Title: Sus scrofa GOLPH3L – Golgi phosphoprotein 3 like

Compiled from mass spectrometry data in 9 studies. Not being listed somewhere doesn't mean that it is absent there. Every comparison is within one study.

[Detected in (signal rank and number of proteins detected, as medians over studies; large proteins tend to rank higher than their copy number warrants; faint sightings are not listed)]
* proximal colon: no. 760 of 3500 (1 study)
* cecum: no. 800 of 3500 (1 study)
* distal colon: no. 870 of 3200 (1 study)
* ileum: no. 1200 of 3300 (1 study)
* stomach fundus: no. 1100 of 2400 (1 study)
* pancreas: no. 2100 of 6500 (2 studies, 1700 to 2500)
* duodenum: no. 1700 of 3500 (1 study)
* endometrium: no. 2100 of 5100 (1 study)
* granulosa cells: no. 2500 of 4300 (1 study)
* anterior pituitary cells: no. 3800 of 6400 (1 study)
* liver: no. 3700 of 5600 (1 study)
* pituitary gland: no. 4000 of 6400 (1 study)
* pancreatic ductal organoids: no. 5600 of 8300 (1 study)

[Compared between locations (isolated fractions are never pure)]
* jejunum vs proximal colon, in gastrointestinal mucus of adult pig: 1.4x lower (n=3)